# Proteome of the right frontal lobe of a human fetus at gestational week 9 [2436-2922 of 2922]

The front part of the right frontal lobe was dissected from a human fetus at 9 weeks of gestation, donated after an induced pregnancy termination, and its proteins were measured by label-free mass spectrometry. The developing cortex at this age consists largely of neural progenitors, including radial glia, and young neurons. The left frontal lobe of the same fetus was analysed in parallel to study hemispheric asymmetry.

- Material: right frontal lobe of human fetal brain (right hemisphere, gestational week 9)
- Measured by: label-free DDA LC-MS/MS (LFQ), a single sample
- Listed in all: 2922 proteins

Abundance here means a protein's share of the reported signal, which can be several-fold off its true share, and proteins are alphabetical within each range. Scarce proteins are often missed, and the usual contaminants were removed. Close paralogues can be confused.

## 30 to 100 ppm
- ABCC4 – ATP-binding cassette sub-family C member 4
- ACADM – Medium-chain specific acyl-CoA dehydrogenase, mitochondrial
- ACOX1 – Peroxisomal acyl-coenzyme A oxidase 1
- AGO2 – Protein argonaute-2
- AKAP9 – A-kinase anchor protein 9
- ANKS1A – Ankyrin repeat and SAM domain-containing protein 1A
- APRT – Adenine phosphoribosyltransferase
- ARFIP1 – Arfaptin-1
- ARVCF – Splicing regulator ARVCF
- ATF7IP – Activating transcription factor 7-interacting protein 1
- ATG3 – Ubiquitin-like-conjugating enzyme ATG3
- ATP6V1D – V-type proton ATPase subunit D
- ATXN2 – Ataxin-2
- BUD31 – Protein BUD31 homolog
- CD276 – CD276 antigen
- CD2BP2 – CD2 antigen cytoplasmic tail-binding protein 2
- CD99L2 – CD99 antigen-like protein 2
- CLSTN1 – Calsyntenin-1
- CNOT3 – CCR4-NOT transcription complex subunit 3
- COPS7A – COP9 signalosome complex subunit 7a
- CRACD – Capping protein-inhibiting regulator of actin dynamics
- CRNKL1 – Crooked neck-like protein 1
- CSPG4 – Chondroitin sulfate proteoglycan 4
- CUX1 – Protein CASP
- DDI2 – Protein DDI1 homolog 2
- DHX30 – ATP-dependent RNA helicase DHX30
- DMRTA2 – Doublesex- and mab-3-related transcription factor A2
- DPM1 – Dolichol-phosphate mannosyltransferase subunit 1
- ECPAS – Proteasome adapter and scaffold protein ECM29
- EDC3 – Enhancer of mRNA-decapping protein 3
- EEFSEC – Selenocysteine-specific elongation factor
- EIF2B5 – Translation initiation factor eIF2B subunit epsilon
- EIF4EBP1 – Eukaryotic translation initiation factor 4E-binding protein 1
- ELAC2 – Zinc phosphodiesterase ELAC protein 2
- ENG – Endoglin
- EXOC7 – Exocyst complex component 7
- FAM114A2 – Protein FAM114A2
- FKBP5 – Peptidyl-prolyl cis-trans isomerase FKBP5
- GBF1 – Golgi-specific brefeldin A-resistance guanine nucleotide exchange factor 1
- GIT2 – ARF GTPase-activating protein GIT2
- GLTP – Glycolipid transfer protein
- GOLGA2 – Golgin subfamily A member 2
- GPD1L – Glycerol-3-phosphate dehydrogenase 1-like protein
- HBS1L – HBS1-like protein
- HDHD2 – Haloacid dehalogenase-like hydrolase domain-containing protein 2
- HECTD4 – Probable E3 ubiquitin-protein ligase HECTD4
- HMOX2 – Heme oxygenase 2
- HSDL2 – Hydroxysteroid dehydrogenase-like protein 2
- IAH1 – Isoamyl acetate-hydrolyzing esterase 1 homolog
- IFT27 – Intraflagellar transport protein 27 homolog
- IGF1R – Insulin-like growth factor 1 receptor
- IGF2R – Cation-independent mannose-6-phosphate receptor
- IRF2BP1 – Interferon regulatory factor 2-binding protein 1
- KNTC1 – Kinetochore-associated protein 1
- LAS1L – Ribosomal biogenesis protein LAS1L
- LBH – Protein LBH
- LCMT1 – Leucine carboxyl methyltransferase 1
- LRWD1 – Leucine-rich repeat and WD repeat-containing protein 1
- MAP7D1 – MAP7 domain-containing protein 1
- MAPK7 – Mitogen-activated protein kinase 7
- MEN1 – Menin
- METAP1 – Methionine aminopeptidase 1
- MOB3A – MOB kinase activator 3A
- MOV10 – Helicase MOV-10
- MRPL1 – Large ribosomal subunit protein uL1m
- NCAPH – Condensin complex subunit 2
- NDUFS8 – NADH dehydrogenase [ubiquinone] iron-sulfur protein 8, mitochondrial
- NIFK – MKI67 FHA domain-interacting nucleolar phosphoprotein
- NPLOC4 – Nuclear protein localization protein 4 homolog
- NUFIP2 – FMR1-interacting protein NUFIP2
- OLFML3 – Olfactomedin-like protein 3
- OPCML – Opioid-binding protein/cell adhesion molecule
- PAF1 – RNA polymerase II-associated factor 1 homolog
- PCCB – Propionyl-CoA carboxylase beta chain, mitochondrial
- PDCD6 – Programmed cell death protein 6
- PDE12 – 2',5'-phosphodiesterase 12
- PGAM5 – Serine/threonine-protein phosphatase PGAM5, mitochondrial
- PLEKHA5 – Pleckstrin homology domain-containing family A member 5
- PLOD3 – Multifunctional procollagen lysine hydroxylase and glycosyltransferase LH3
- PPP6C – Serine/threonine-protein phosphatase 6 catalytic subunit
- PQBP1 – Polyglutamine-binding protein 1
- PREX1 – Phosphatidylinositol 3,4,5-trisphosphate-dependent Rac exchanger 1 protein
- PRIM1 – DNA primase small subunit
- PRKCI – Protein kinase C iota type
- PRPF40A – Pre-mRNA-processing factor 40 homolog A
- PRRC2C – Protein PRRC2C
- PRTFDC1 – Phosphoribosyltransferase domain-containing protein 1
- PSMA2 – Proteasome subunit alpha type-2
- PSME2 – Proteasome activator complex subunit 2
- PTGDS – Prostaglandin-H2 D-isomerase
- PTK2 – Focal adhesion kinase 1
- PTPRS – Receptor-type tyrosine-protein phosphatase S
- PTRH2 – Peptidyl-tRNA hydrolase 2, mitochondrial
- RABEP1 – Rab GTPase-binding effector protein 1
- RAPH1 – Ras-associated and pleckstrin homology domains-containing protein 1
- RASA1 – Ras GTPase-activating protein 1
- RBSN – Rabenosyn-5
- RCOR2 – REST corepressor 2
- RDH14 – Retinol dehydrogenase 14
- RHOT1 – Mitochondrial Rho GTPase 1
- RNF114 – E3 ubiquitin-protein ligase RNF114
- RPAP3 – RNA polymerase II-associated protein 3
- SEPTIN10 – Septin-10
- SERPINF2 – Alpha-2-antiplasmin
- SLC7A1 – High affinity cationic amino acid transporter 1
- SMARCA1 – SWI/SNF-related matrix-associated actin-dependent regulator of chromatin subfamily A member 1
- SNAPIN – SNARE-associated protein Snapin
- SPC25 – Kinetochore protein Spc25
- STUB1 – E3 ubiquitin-protein ligase CHIP
- THBS1 – Thrombospondin-1
- THOC5 – THO complex subunit 5
- TMEM222 – Transmembrane protein 222
- TOR1AIP1 – Torsin-1A-interacting protein 1
- TP53RK – EKC/KEOPS complex subunit TP53RK
- TRIP12 – E3 ubiquitin-protein ligase TRIP12
- UBL4A – Ubiquitin-like protein 4A
- USP48 – Ubiquitin carboxyl-terminal hydrolase 48
- VPS37B – Vacuolar protein sorting-associated protein 37B
- WIZ – Protein Wiz
- XAB2 – Pre-mRNA-splicing factor SYF1
- XPR1 – Solute carrier family 53 member 1
- XXYLT1 – Xyloside xylosyltransferase 1
- ZC3H15 – Zinc finger CCCH domain-containing protein 15
- ZMYM2 – Zinc finger MYM-type protein 2
- ZRANB2 – Zinc finger Ran-binding domain-containing protein 2

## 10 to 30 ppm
- AACS – Acetoacetyl-CoA synthetase
- AAR2 – Protein AAR2 homolog
- AARSD1 – Alanyl-tRNA editing protein Aarsd1
- ABR – Active breakpoint cluster region-related protein
- ACAA1 – 3-ketoacyl-CoA thiolase, peroxisomal
- ACAD8 – Isobutyryl-CoA dehydrogenase, mitochondrial
- ACOT1/ACOT2 – Acyl-coenzyme A thioesterase 1
- ACOT9 – Acyl-coenzyme A thioesterase 9, mitochondrial
- ACP2 – Lysosomal acid phosphatase
- ACSS1 – Acetyl-coenzyme A synthetase 2-like, mitochondrial
- ADGRG1 – Adhesion G-protein coupled receptor G1
- ADO – 2-aminoethanethiol dioxygenase
- AGL – Glycogen debranching enzyme
- AGO3 – Protein argonaute-3
- AHCTF1 – Protein ELYS
- AHCYL2 – Adenosylhomocysteinase 3
- AKAP8L – A-kinase anchor protein 8-like
- ANK3 – Ankyrin-3
- ANKHD1 – Ankyrin repeat and KH domain-containing protein 1
- ANKMY2 – Ankyrin repeat and MYND domain-containing protein 2
- ANKRD28 – Serine/threonine-protein phosphatase 6 regulatory ankyrin repeat subunit A
- ANXA3 – Annexin A3
- ARFGEF1 – Brefeldin A-inhibited guanine nucleotide-exchange protein 1
- ARHGAP21 – Rho GTPase-activating protein 21
- ARIH2 – E3 ubiquitin-protein ligase ARIH2
- ARRB1 – Beta-arrestin-1
- ARSB – Arylsulfatase B
- AS3MT – Arsenite methyltransferase
- ASH2L – Set1/Ash2 histone methyltransferase complex subunit ASH2
- ATP13A1 – Endoplasmic reticulum transmembrane helix translocase
- ATP6AP1 – V-type proton ATPase subunit S1
- ATP9A – Probable phospholipid-transporting ATPase IIA
- ATXN3 – Ataxin-3
- BABAM1 – BRISC and BRCA1-A complex member 1
- BAG5 – BAG family molecular chaperone regulator 5
- BAZ1A – Bromodomain adjacent to zinc finger domain protein 1A
- BPGM – Bisphosphoglycerate mutase
- BPNT2 – Golgi-resident adenosine 3',5'-bisphosphate 3'-phosphatase
- BRI3BP – BRI3-binding protein
- BYSL – Bystin
- C19orf25 – UPF0449 protein C19orf25
- C9orf78 – Splicing factor C9orf78
- CADM2 – Cell adhesion molecule 2
- CASTOR2 – Cytosolic arginine sensor for mTORC1 subunit 2
- CBL – E3 ubiquitin-protein ligase CBL
- CBX2 – Chromobox protein homolog 2
- CD81 – CD81 antigen
- CDC42BPB – Serine/threonine-protein kinase MRCK beta
- CDCA7L – Cell division cycle-associated 7-like protein
- CDK5 – Cyclin-dependent kinase 5
- CDK6 – Cyclin-dependent kinase 6
- CDKN2AIPNL – CDKN2AIP N-terminal-like protein
- CDON – Cell adhesion molecule-related/down-regulated by oncogenes
- CEP41 – Centrosomal protein of 41 kDa
- CHAF1A – Chromatin assembly factor 1 subunit A
- CHD3 – Chromodomain-helicase-DNA-binding protein 3
- CHEK1 – Serine/threonine-protein kinase Chk1
- CIZ1 – Cip1-interacting zinc finger protein
- CLCC1 – Chloride channel CLIC-like protein 1
- CLCN6 – H(+)/Cl(-) exchange transporter 6
- CLUH – Clustered mitochondria protein homolog
- CMIP – C-Maf-inducing protein
- CMPK1 – UMP-CMP kinase
- COASY – Bifunctional coenzyme A synthase
- COG3 – Conserved oligomeric Golgi complex subunit 3
- COMMD10 – COMM domain-containing protein 10
- COMMD8 – COMM domain-containing protein 8
- COMMD9 – COMM domain-containing protein 9
- COMT – Catechol O-methyltransferase
- COPE – Coatomer subunit epsilon
- COQ9 – Ubiquinone biosynthesis protein COQ9, mitochondrial
- CPNE1 – Copine-1
- CPSF4 – Cleavage and polyadenylation specificity factor subunit 4
- CPT2 – Carnitine O-palmitoyltransferase 2, mitochondrial
- CRAT – Carnitine O-acetyltransferase
- CRTC1 – CREB-regulated transcription coactivator 1
- CRYZL1 – Quinone oxidoreductase-like protein 1
- CSNK1A1 – Casein kinase I isoform alpha
- CSTF2 – Cleavage stimulation factor subunit 2
- CTDSPL2 – CTD small phosphatase-like protein 2
- CTNNBL1 – Beta-catenin-like protein 1
- CYTH2/CYTH1/CYTH3 – Cytohesin-2
- DAAM1 – Disheveled-associated activator of morphogenesis 1
- DAP3 – Small ribosomal subunit protein mS29
- DARS2 – Aspartate--tRNA ligase, mitochondrial
- DCAF1 – DDB1- and CUL4-associated factor 1
- DCP1A – mRNA-decapping enzyme 1A
- DDX19B – ATP-dependent RNA helicase DDX19B
- DDX47 – Probable ATP-dependent RNA helicase DDX47
- DDX50 – ATP-dependent RNA helicase DDX50
- DERL1 – Derlin-1
- DHTKD1 – 2-oxoadipate dehydrogenase complex component E1
- DIP2B – Disco-interacting protein 2 homolog B
- DIP2C – Disco-interacting protein 2 homolog C
- DIRAS2 – GTP-binding protein Di-Ras2
- DIS3 – Exosome complex exonuclease RRP44
- DIS3L2 – DIS3-like exonuclease 2
- DLG3 – Disks large homolog 3
- DMD – Dystrophin
- DNAAF5 – Dynein axonemal assembly factor 5
- DNAJC2 – DnaJ homolog subfamily C member 2
- DNTTIP2 – Deoxynucleotidyltransferase terminal-interacting protein 2
- DOCK1 – Dedicator of cytokinesis protein 1
- DPP6 – A-type potassium channel modulatory protein DPP6
- DPP9 – Dipeptidyl peptidase 9
- DPY19L3 – Protein C-mannosyl-transferase DPY19L3
- DVL2 – Segment polarity protein dishevelled homolog DVL-2
- ECHDC1 – Ethylmalonyl-CoA decarboxylase
- EFNB3 – Ephrin-B3
- EIF1B – Eukaryotic translation initiation factor 1b
- EIF4G3 – Eukaryotic translation initiation factor 4 gamma 3
- EIPR1 – EARP and GARP complex-interacting protein 1
- ELP4 – Elongator complex protein 4
- EMC2 – ER membrane protein complex subunit 2
- EP400 – E1A-binding protein p400
- EPHB2 – Ephrin type-B receptor 2
- EPHB4 – Ephrin type-B receptor 4
- EPN2 – Epsin-2
- EPS15 – Epidermal growth factor receptor substrate 15
- ERBIN – Erbin
- EXOC3 – Exocyst complex component 3
- EXOC4 – Exocyst complex component 4
- EXOSC2 – Exosome complex component RRP4
- EXOSC9 – Exosome complex component RRP45
- F2 – Prothrombin
- F8A1 – 40-kDa huntingtin-associated protein
- FADS1 – Acyl-CoA (8-3)-desaturase
- FADS2 – Acyl-CoA 6-desaturase
- FAM136A – Protein FAM136A
- FAM168A – Protein FAM168A
- FAM169A – Soluble lamin-associated protein of 75 kDa
- FAM50A/FAM50B – Protein FAM50A
- FANCI – Fanconi anemia group I protein
- FAT4 – Protocadherin Fat 4
- FLAD1 – FAD synthase
- FN3KRP – Ketosamine-3-kinase
- GAK – Cyclin-G-associated kinase
- GAPVD1 – GTPase-activating protein and VPS9 domain-containing protein 1
- GCLC – Glutamate--cysteine ligase catalytic subunit
- GCLM – Glutamate--cysteine ligase regulatory subunit
- GDAP1L1 – Ganglioside-induced differentiation-associated protein 1-like 1
- GDPD1 – Lysophospholipase D GDPD1
- GIGYF2 – GRB10-interacting GYF protein 2
- GINS3 – DNA replication complex GINS protein PSF3
- GLDC – Glycine dehydrogenase (decarboxylating), mitochondrial
- GON7 – EKC/KEOPS complex subunit GON7
- GPC6 – Glypican-6
- GPKOW – G-patch domain and KOW motifs-containing protein
- GTF3C1 – General transcription factor 3C polypeptide 1
- GTF3C3 – General transcription factor 3C polypeptide 3
- GTF3C4 – General transcription factor 3C polypeptide 4
- HDHD5 – Haloacid dehalogenase-like hydrolase domain-containing 5
- HECTD1 – E3 ubiquitin-protein ligase HECTD1
- HECTD3 – E3 ubiquitin-protein ligase HECTD3
- HGH1 – Protein HGH1 homolog
- HINT3 – Adenosine 5'-monophosphoramidase HINT3
- HIRIP3 – HIRA-interacting protein 3
- HOOK3 – Protein Hook homolog 3
- IDE – Insulin-degrading enzyme
- IDH3G – Isocitrate dehydrogenase [NAD] subunit gamma, mitochondrial
- IFIT5 – Interferon-induced protein with tetratricopeptide repeats 5
- IGFBPL1 – Insulin-like growth factor-binding protein-like 1
- IGSF3 – Immunoglobulin superfamily member 3
- INPP4A – Inositol polyphosphate-4-phosphatase type I A
- INSR – Insulin receptor
- IPO11 – Importin-11
- ISLR2 – Immunoglobulin superfamily containing leucine-rich repeat protein 2
- ITGB8 – Integrin beta-8
- KAZN – Kazrin
- KGD4 – Alpha-ketoglutarate dehydrogenase component 4
- KIDINS220 – Kinase D-interacting substrate of 220 kDa
- KIF22 – Kinesin-like protein KIF22
- KIT – Mast/stem cell growth factor receptor Kit
- LAMP2 – Lysosome-associated membrane glycoprotein 2
- LEO1 – RNA polymerase-associated protein LEO1
- LIG1 – DNA ligase 1
- LRPAP1 – Alpha-2-macroglobulin receptor-associated protein
- LRRC20 – Leucine-rich repeat-containing protein 20
- LYAR – Cell growth-regulating nucleolar protein
- LZTS1 – Leucine zipper putative tumor suppressor 1
- MARK2 – Serine/threonine-protein kinase MARK2
- MBD1 – Methyl-CpG-binding domain protein 1
- MCCC2 – Methylcrotonoyl-CoA carboxylase beta chain, mitochondrial
- MCTS1 – Malignant T-cell-amplified sequence 1
- MED16 – Mediator of RNA polymerase II transcription subunit 16
- MED22 – Mediator of RNA polymerase II transcription subunit 22
- MED23 – Mediator of RNA polymerase II transcription subunit 23
- MOGS – Mannosyl-oligosaccharide glucosidase
- MRPL47 – Large ribosomal subunit protein uL29m
- MRPS17 – Small ribosomal subunit protein uS17m
- MRPS27 – Small ribosomal subunit protein mS27
- MRPS31 – Small ribosomal subunit protein mS31
- MRTO4 – mRNA turnover protein 4 homolog
- MTOR – Serine/threonine-protein kinase mTOR
- MVB12B – Multivesicular body subunit 12B
- MYD88 – Myeloid differentiation primary response protein MyD88
- MYL6B – Myosin light chain 6B
- MYOF – Myoferlin
- MYT1 – Myelin transcription factor 1
- MZT2A/MZT2B – Mitotic-spindle organizing protein 2A
- NACC1 – Nucleus accumbens-associated protein 1
- NAXD – ATP-dependent (S)-NAD(P)H-hydrate dehydratase
- NCAM2 – Neural cell adhesion molecule 2
- NCK2 – Cytoplasmic protein NCK2
- NCOR1 – Nuclear receptor corepressor 1
- NDC1 – Nucleoporin NDC1
- NDUFA9 – NADH dehydrogenase [ubiquinone] 1 alpha subcomplex subunit 9, mitochondrial
- NECAP1 – Adaptin ear-binding coat-associated protein 1
- NEO1 – Neogenin
- NOMO3/NOMO1/NOMO2 – BOS complex subunit NOMO3
- NRF1 – Nuclear respiratory factor 1
- NSUN2 – RNA cytosine C(5)-methyltransferase NSUN2
- NT5DC2 – 5'-nucleotidase domain-containing protein 2
- NUP160 – Nuclear pore complex protein Nup160
- NUSAP1 – Nucleolar and spindle-associated protein 1
- OPTN – Optineurin
- ORC3 – Origin recognition complex subunit 3
- OSBPL11 – Oxysterol-binding protein-related protein 11
- PACSIN2 – Protein kinase C and casein kinase substrate in neurons protein 2
- PANX1 – Pannexin-1
- PCM1 – Pericentriolar material 1 protein
- PCSK1N – ProSAAS
- PDE2A – cGMP-dependent 3',5'-cyclic phosphodiesterase
- PDE4B – 3',5'-cyclic-AMP phosphodiesterase 4B
- PDPR – Pyruvate dehydrogenase phosphatase regulatory subunit, mitochondrial
- PELO – Protein pelota homolog
- PES1 – Pescadillo homolog
- PGP – Glycerol-3-phosphate phosphatase
- PHF14 – PHD finger protein 14
- PHF2 – Lysine-specific demethylase PHF2
- PIK3C3 – Phosphatidylinositol 3-kinase catalytic subunit type 3
- PKN2 – Serine/threonine-protein kinase N2
- PLCB3 – 1-phosphatidylinositol 4,5-bisphosphate phosphodiesterase beta-3
- PLEKHA7 – Pleckstrin homology domain-containing family A member 7
- POLR1C – DNA-directed RNA polymerases I and III subunit RPAC1
- POLR2D – DNA-directed RNA polymerase II subunit RPB4
- PPIP5K2 – Inositol hexakisphosphate and diphosphoinositol-pentakisphosphate kinase 2
- PPP1R18 – Phostensin
- PPP1R21 – Protein phosphatase 1 regulatory subunit 21
- PPP2R5B – Serine/threonine-protein phosphatase 2A 56 kDa regulatory subunit beta isoform
- PPP4C – Serine/threonine-protein phosphatase 4 catalytic subunit
- PPP4R1 – Serine/threonine-protein phosphatase 4 regulatory subunit 1
- PRCP – Lysosomal Pro-X carboxypeptidase
- PRIM2 – DNA primase large subunit
- PRKAA1 – 5'-AMP-activated protein kinase catalytic subunit alpha-1
- PRKD1/PRKD3 – Serine/threonine-protein kinase D1
- PRRC1 – Protein PRRC1
- PRUNE1 – Exopolyphosphatase PRUNE1
- PSME3IP1 – PSME3-interacting protein
- PTCD3 – Small ribosomal subunit protein mS39
- PTPRA – Receptor-type tyrosine-protein phosphatase alpha
- PUS7 – Pseudouridylate synthase 7 homolog
- RAB12 – Ras-related protein Rab-12
- RABGGTA – Geranylgeranyl transferase type-2 subunit alpha
- RABL6 – Rab-like protein 6
- RAI1 – Retinoic acid-induced protein 1
- RALGAPA1 – Ral GTPase-activating protein subunit alpha-1
- RBBP9 – Serine hydrolase RBBP9
- RBM12B – RNA-binding protein 12B
- RBM22 – Pre-mRNA-splicing factor RBM22
- RBM28 – RNA-binding protein 28
- RIF1 – Telomere-associated protein RIF1
- ROBO2 – Roundabout homolog 2
- ROCK1 – Rho-associated protein kinase 1
- RP2 – Protein XRP2
- RPRD2 – Regulation of nuclear pre-mRNA domain-containing protein 2
- S100A11 – Protein S100-A11
- SCAMP2 – Secretory carrier-associated membrane protein 2
- SCD5 – Stearoyl-CoA desaturase 5
- SEC24A – Protein transport protein Sec24A
- SEC24B – Protein transport protein Sec24B
- SELENBP1 – Methanethiol oxidase
- SELENON – Selenoprotein N
- SERPINE2 – Glia-derived nexin
- SKIC3 – Superkiller complex protein 3
- SLC12A2 – Solute carrier family 12 member 2
- SNAP23 – Synaptosomal-associated protein 23
- SNAP29 – Synaptosomal-associated protein 29
- SORT1 – Sortilin
- SOX11 – Transcription factor SOX-11
- SRCIN1 – SRC kinase signaling inhibitor 1
- STK4 – Serine/threonine-protein kinase 4
- STRBP – Spermatid perinuclear RNA-binding protein
- STRIP1 – Striatin-interacting protein 1
- STX5 – Syntaxin-5
- STX8 – Syntaxin-8
- SYN1 – Synapsin-1
- SYNJ1 – Synaptojanin-1
- TAB1 – TGF-beta-activated kinase 1 and MAP3K7-binding protein 1
- TARS2 – Threonine--tRNA ligase, mitochondrial
- TBCE – Tubulin-specific chaperone E
- TBL3 – Transducin beta-like protein 3
- TBPL1 – TATA box-binding protein-like 1
- TCAF1 – TRPM8 channel-associated factor 1
- THOC1 – THO complex subunit 1
- THOC6 – THO complex subunit 6
- THUMPD3 – tRNA (guanine(6)-N(2))-methyltransferase THUMP3
- TMA16 – Translation machinery-associated protein 16
- TOMM34 – Mitochondrial import receptor subunit TOM34
- TRAPPC8 – Trafficking protein particle complex subunit 8
- TRIO – Triple functional domain protein
- TRMT1 – tRNA (guanine(26)-N(2))-dimethyltransferase
- TRNT1 – CCA tRNA nucleotidyltransferase 1, mitochondrial
- TSC2 – Tuberin
- TSPYL5 – Testis-specific Y-encoded-like protein 5
- TSR1 – Pre-rRNA-processing protein TSR1 homolog
- TXNDC12 – Thioredoxin domain-containing protein 12
- UBE2T – Ubiquitin-conjugating enzyme E2 T
- UBE2Z – Ubiquitin-conjugating enzyme E2 Z
- UBE4B – Ubiquitin conjugation factor E4 B
- UBP1 – Upstream-binding protein 1
- UBTD1/UBTD2 – Ubiquitin domain-containing protein 1
- UBXN6 – UBX domain-containing protein 6
- UFL1 – E3 UFM1-protein ligase 1
- UHRF2 – E3 ubiquitin-protein ligase UHRF2
- UPF3B – Regulator of nonsense transcripts 3B
- UTRN – Utrophin
- VAV2 – Guanine nucleotide exchange factor VAV2
- VCPIP1 – Deubiquitinating protein VCPIP1
- VKORC1L1 – Vitamin K epoxide reductase complex subunit 1-like protein 1
- VPS13C – Intermembrane lipid transfer protein VPS13C
- VPS18 – Vacuolar protein sorting-associated protein 18 homolog
- VWF – von Willebrand factor
- WAPL – Wings apart-like protein homolog
- WASH3P/WASH2P/WASHC1/… – Putative WAS protein family homolog 3
- WASHC2C/WASHC2A – WASH complex subunit 2C
- WDHD1 – WD repeat and HMG-box DNA-binding protein 1
- WDR11 – WD repeat-containing protein 11
- WDR33 – pre-mRNA 3' end processing protein WDR33
- WDR41 – WD repeat-containing protein 41
- WDR7 – WD repeat-containing protein 7
- WDR70 – WD repeat-containing protein 70
- WNK1 – Serine/threonine-protein kinase WNK1
- WNK2 – Serine/threonine-protein kinase WNK2
- XPO4 – Exportin-4
- YARS2 – Tyrosine--tRNA ligase, mitochondrial
- ZC3HC1 – Zinc finger C3HC-type protein 1
- ZMIZ2/ZMIZ1 – Zinc finger MIZ domain-containing protein 2
- ZNF148 – Zinc finger protein 148
- ZNF362 – Zinc finger protein 362

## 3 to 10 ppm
- ABHD12 – Lysophosphatidylserine lipase ABHD12
- ABRACL – Costars family protein ABRACL
- ARHGAP5 – Rho GTPase-activating protein 5
- ATP5MF – ATP synthase F(0) complex subunit f, mitochondrial
- BAG1 – BAG family molecular chaperone regulator 1
- BRAT1 – Integrator complex assembly factor BRAT1
- CAST – Calpastatin
- CDAN1 – Codanin-1
- DHX8 – ATP-dependent RNA helicase DHX8
- GRIP1 – Glutamate receptor-interacting protein 1
- MICU1 – Calcium uptake protein 1, mitochondrial
- MYO9B – Unconventional myosin-IXb
- NAA30 – N-alpha-acetyltransferase 30
- PPIL2 – RING-type E3 ubiquitin-protein ligase PPIL2
- RANBP9 – Ran-binding protein 9
- RBM27 – RNA-binding protein 27
- RPAP1 – RNA polymerase II-associated protein 1
- SERPIND1 – Heparin cofactor 2
- TRMT61A – tRNA (adenine(58)-N(1))-methyltransferase catalytic subunit TRMT61A
- TXNDC9 – Thioredoxin domain-containing protein 9
- UBE2L6 – Ubiquitin/ISG15-conjugating enzyme E2 L6
- WASHC4 – WASH complex subunit 4